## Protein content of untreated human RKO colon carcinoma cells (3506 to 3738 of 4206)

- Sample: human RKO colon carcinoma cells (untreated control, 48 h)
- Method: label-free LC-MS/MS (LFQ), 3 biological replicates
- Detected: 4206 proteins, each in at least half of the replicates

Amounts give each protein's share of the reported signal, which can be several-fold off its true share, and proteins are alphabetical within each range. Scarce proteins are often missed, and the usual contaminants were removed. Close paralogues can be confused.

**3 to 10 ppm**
ABT1 (Activator of basal transcription 1); ACY1 (Aminoacylase-1); ADAM9 (Disintegrin and metalloproteinase domain-containing protein 9); AKAP8L (A-kinase anchor protein 8-like); AKT1S1 (Proline-rich AKT1 substrate 1); ANKRD13A (Ankyrin repeat domain-containing protein 13A); APIP (Methylthioribulose-1-phosphate dehydratase); ARFGEF2 (Brefeldin A-inhibited guanine nucleotide-exchange protein 2); ARHGAP12 (Rho GTPase-activating protein 12); ARL6IP4 (ADP-ribosylation factor-like protein 6-interacting protein 4); ASAH1 (Acid ceramidase); ATG16L1 (Autophagy-related protein 16-1); ATG5 (Autophagy protein 5); AURKA (Aurora kinase A); BABAM1 (BRISC and BRCA1-A complex member 1); BCR (Breakpoint cluster region protein); BRCC3 (Lys-63-specific deubiquitinase BRCC36); BRK1 (Protein BRICK1); C11orf68 (UPF0696 protein C11orf68).
C5orf22 (UPF0489 protein C5orf22); C8orf82 (UPF0598 protein C8orf82); CARS2 (Probable cysteine--tRNA ligase, mitochondrial); CCDC51 (Mitochondrial potassium channel); CCNK (Cyclin-K); CDC34 (Ubiquitin-conjugating enzyme E2 R1); CDC37L1 (Hsp90 co-chaperone Cdc37-like 1); CDKAL1 (Threonylcarbamoyladenosine tRNA methylthiotransferase); CDYL (Chromodomain Y-like protein); CEMIP (Cell migration-inducing and hyaluronan-binding protein); CIT (Citron Rho-interacting kinase); CMSS1 (Protein CMSS1); CNOT10 (CCR4-NOT transcription complex subunit 10); CNOT3 (CCR4-NOT transcription complex subunit 3); COMMD1 (COMM domain-containing protein 1); COQ8A (Atypical kinase COQ8A, mitochondrial); COQ8B (Atypical kinase COQ8B, mitochondrial); CPLX1 (Complexin-1); CRAT (Carnitine O-acetyltransferase).
CREB1 (Cyclic AMP-responsive element-binding protein 1); CREG1 (Protein CREG1); CSNK1D (Casein kinase I isoform delta); CSTF2T (Cleavage stimulation factor subunit 2 tau variant); CTDP1 (RNA polymerase II subunit A C-terminal domain phosphatase); CTNNAL1 (Alpha-catulin); CTSC (Dipeptidyl peptidase 1); CUL4A (Cullin-4A); CUL5 (Cullin-5); CUTC (Copper homeostasis protein cutC homolog); CXorf38 (Uncharacterized protein CXorf38); DCAF16 (DDB1- and CUL4-associated factor 16); DCTN5 (Dynactin subunit 5); DDX55 (ATP-dependent RNA helicase DDX55); DFFB (DNA fragmentation factor subunit beta); DIAPH2 (Protein diaphanous homolog 2); DNAAF10 (Dynein axonemal assembly factor 10); DNAJB4 (DnaJ homolog subfamily B member 4); DNAJC19 (Mitochondrial import inner membrane translocase subunit TIM14).
DNM1 (Dynamin-1); EGLN1 (Egl nine homolog 1); EHBP1L1 (EH domain-binding protein 1-like protein 1); EIF1B (Eukaryotic translation initiation factor 1b); EIF2B1 (Translation initiation factor eIF2B subunit alpha); EPB41L1 (Band 4.1-like protein 1); EPN2 (Epsin-2); ERAP2 (Endoplasmic reticulum aminopeptidase 2); ERBIN (Erbin); ERI1 (3'-5' exoribonuclease 1); ERI3 (ERI1 exoribonuclease 3); ERICH5 (Glutamate-rich protein 5); EXOC5 (Exocyst complex component 5); EXOG (Nuclease EXOG, mitochondrial); EYA3 (Protein phosphatase EYA3); FAHD2A/FAHD2B (Oxaloacetate tautomerase FAHD2A, mitochondrial); FAR1 (Fatty acyl-CoA reductase 1); FARP1 (FERM, ARHGEF and pleckstrin domain-containing protein 1); FAS (Tumor necrosis factor receptor superfamily member 6).
FAT1 (Protocadherin Fat 1); FBXO22 (F-box only protein 22); FKBP9 (Peptidyl-prolyl cis-trans isomerase FKBP9); FMNL3 (Formin-like protein 3); FTSJ1 (tRNA (cytidine(32)/guanosine(34)-2'-O)-methyltransferase); GDAP2 (Ganglioside-induced differentiation-associated protein 2); GEMIN2 (Gem-associated protein 2); GFM2 (Ribosome-releasing factor 2, mitochondrial); GLRX5 (Glutaredoxin-related protein 5, mitochondrial); GMDS (GDP-mannose 4,6 dehydratase); GMNN (Geminin); GSK3B (Glycogen synthase kinase-3 beta); GSPT2 (Eukaryotic peptide chain release factor GTP-binding subunit ERF3B); GTF3C6 (General transcription factor 3C polypeptide 6); GTPBP3 (5-taurinomethyluridine-[tRNA] synthase subunit GTPB3, mitochondrial); HERC4 (Probable E3 ubiquitin-protein ligase HERC4); HINT3 (Adenosine 5'-monophosphoramidase HINT3); HMGCL (Hydroxymethylglutaryl-CoA lyase, mitochondrial); HS2ST1 (Heparan sulfate 2-O-sulfotransferase 1).
HSPH1 (Heat shock protein 105 kDa); HYI (Putative hydroxypyruvate isomerase); ING1 (Inhibitor of growth protein 1); INTS11 (Integrator complex subunit 11); INTS2 (Integrator complex subunit 2); IQSEC1 (IQ motif and SEC7 domain-containing protein 1); IRF2BPL (Probable E3 ubiquitin-protein ligase IRF2BPL); ISCU (Iron-sulfur cluster assembly enzyme ISCU); ITGB5 (Integrin beta-5); KAT7 (Histone acetyltransferase KAT7); KIF3A (Kinesin-like protein KIF3A); KLHL7 (Kelch-like protein 7); KYAT3 (Kynurenine--oxoglutarate transaminase 3); LANCL1 (Glutathione S-transferase LANCL1); LEMD2 (LEM domain-containing protein 2); LNPEP (Leucyl-cystinyl aminopeptidase); MAPK13 (Mitogen-activated protein kinase 13); MCM10 (Protein MCM10 homolog); MED11 (Mediator of RNA polymerase II transcription subunit 11).
MED18 (Mediator of RNA polymerase II transcription subunit 18); MED7 (Mediator of RNA polymerase II transcription subunit 7); METTL26 (Methyltransferase-like 26); MIEN1 (Migration and invasion enhancer 1); MINDY3 (Ubiquitin carboxyl-terminal hydrolase MINDY-3); MIS18A (Protein Mis18-alpha); MKKS (Alternative protein MKKS); MRGBP (MRG/MORF4L-binding protein); MRPL17 (Large ribosomal subunit protein bL17m); MRPL48 (Large ribosomal subunit protein mL48); MRPL53 (Large ribosomal subunit protein mL53); MRPL55 (Large ribosomal subunit protein mL55); MRPL58 (Large ribosomal subunit protein mL62); MRPS30 (Large ribosomal subunit protein mL65); MRTFB (Myocardin-related transcription factor B); MSTO1 (Protein misato homolog 1); MTMR12 (Myotubularin-related protein 12); MTMR2 (Phosphatidylinositol-3,5-bisphosphate 3-phosphatase MTMR2); MTO1 (5-taurinomethyluridine-[tRNA] synthase subunit MTO1, mitochondrial).
MTRR (Methionine synthase reductase); MVB12B (Multivesicular body subunit 12B); MVK (Mevalonate kinase); MYH10 (Myosin-10); MYLK (Myosin light chain kinase, smooth muscle); MYO1D (Unconventional myosin-Id); NAA16 (N-alpha-acetyltransferase 16, NatA auxiliary subunit); NCKIPSD (NCK-interacting protein with SH3 domain); NCS1 (Neuronal calcium sensor 1); NDUFB1 (NADH dehydrogenase [ubiquinone] 1 beta subcomplex subunit 1); NDUFB7 (NADH dehydrogenase [ubiquinone] 1 beta subcomplex subunit 7); NDUFS4 (NADH dehydrogenase [ubiquinone] iron-sulfur protein 4, mitochondrial); NFAT5 (Nuclear factor of activated T-cells 5); NIPBL (Nipped-B-like protein); NPTN (Neuroplastin); NR2F1 (COUP transcription factor 1); NSMAF (Protein FAN); NUCKS1 (Nuclear ubiquitous casein and cyclin-dependent kinase substrate 1); NUDT16 (U8 snoRNA-decapping enzyme).
PALM3 (Paralemmin-3); PARP4 (Protein mono-ADP-ribosyltransferase PARP4); PAXBP1 (PAX3- and PAX7-binding protein 1); PCLAF (PCNA-associated factor); PHKA1 (Phosphorylase b kinase regulatory subunit alpha, skeletal muscle isoform); PIAS4 (E3 SUMO-protein ligase PIAS4); PIK3C2A (Phosphatidylinositol 4-phosphate 3-kinase C2 domain-containing subunit alpha); PIK3C3 (Phosphatidylinositol 3-kinase catalytic subunit type 3); PLBD2 (Putative phospholipase B-like 2); POLR2L (DNA-directed RNA polymerases I, II, and III subunit RPABC5); POLR3C (DNA-directed RNA polymerase III subunit RPC3); POMP (Proteasome maturation protein); POP4 (Ribonuclease P protein subunit p29); PPP3CA (Protein phosphatase 3 catalytic subunit alpha); PRXL2B (Prostamide/prostaglandin F synthase); RAB11FIP5 (Rab11 family-interacting protein 5); RABEP2 (Rab GTPase-binding effector protein 2); RASAL2 (Ras GTPase-activating protein nGAP); RAVER2 (Ribonucleoprotein PTB-binding 2).
RGS10 (Regulator of G-protein signaling 10); RIOX1 (Ribosomal oxygenase 1); RWDD4 (RWD domain-containing protein 4); RYBP (RING1 and YY1-binding protein); SAFB2 (Scaffold attachment factor B2); SCRN2 (Secernin-2); SEPTIN6 (Septin-6); SH3PXD2B (SH3 and PX domain-containing protein 2B); SKIC3 (Superkiller complex protein 3); SLAIN2 (SLAIN motif-containing protein 2); SLC4A2 (Anion exchange protein 2); SMAD4 (Mothers against decapentaplegic homolog 4); SNX33 (Sorting nexin-33); SPRY4 (Protein sprouty homolog 4); SPRYD7 (SPRY domain-containing protein 7); SQOR (Sulfide:quinone oxidoreductase, mitochondrial); SRFBP1 (Serum response factor-binding protein 1); SS18 (Protein SSXT); STEEP1 (STING ER exit protein).
STT3A (Dolichyl-diphosphooligosaccharide--protein glycosyltransferase subunit STT3A); SUPT4H1 (Transcription elongation factor SPT4); SYPL1 (Synaptophysin-like protein 1); TAF1L/TAF1 (Transcription initiation factor TFIID subunit 1-like); TAMM41 (Phosphatidate cytidylyltransferase, mitochondrial); TAPBP (Tapasin); TASOR2 (Protein TASOR 2); TBC1D10B (TBC1 domain family member 10B); TCF12 (Transcription factor 12); TEAD1/TEAD4/TEAD3 (Transcriptional enhancer factor TEF-1); TFAP4 (Transcription factor AP-4); TFDP1 (Transcription factor Dp-1); TGOLN2 (Trans-Golgi network integral membrane protein 2); TICAM2/TMED7 (TIR domain-containing adapter molecule 2); TIMM29 (Mitochondrial import inner membrane translocase subunit Tim29); TIMMDC1 (Complex I assembly factor TIMMDC1, mitochondrial); TM9SF2 (Transmembrane 9 superfamily member 2); TMEM205 (Transmembrane protein 205); TNRC6B (Trinucleotide repeat-containing gene 6B protein).
TOM1L2 (TOM1-like protein 2); TPMT (Thiopurine S-methyltransferase); TRABD (TraB domain-containing protein); TSPYL1 (Testis-specific Y-encoded-like protein 1); TSSC4 (U5 small nuclear ribonucleoprotein TSSC4); TXNDC15 (Thioredoxin domain-containing protein 15); TXNDC9 (Thioredoxin domain-containing protein 9); UBE3C (Ubiquitin-protein ligase E3C); UPF3B (Regulator of nonsense transcripts 3B); URB2 (Unhealthy ribosome biogenesis protein 2 homolog); VKORC1L1 (Vitamin K epoxide reductase complex subunit 1-like protein 1); VPS11 (Vacuolar protein sorting-associated protein 11 homolog); VPS16 (Vacuolar protein sorting-associated protein 16 homolog); VPS53 (Vacuolar protein sorting-associated protein 53 homolog); VTI1A (Vesicle transport through interaction with t-SNAREs homolog 1A); WBP4 (WW domain-binding protein 4); WDFY1 (WD repeat and FYVE domain-containing protein 1); XPO4 (Exportin-4); XRCC4 (DNA repair protein XRCC4).
XYLB (Xylulose kinase); YTHDC2 (3'-5' RNA helicase YTHDC2); ZFAND5 (AN1-type zinc finger protein 5); ZFP91 (E3 ubiquitin-protein ligase ZFP91); ZNF280C (Zinc finger protein 280C).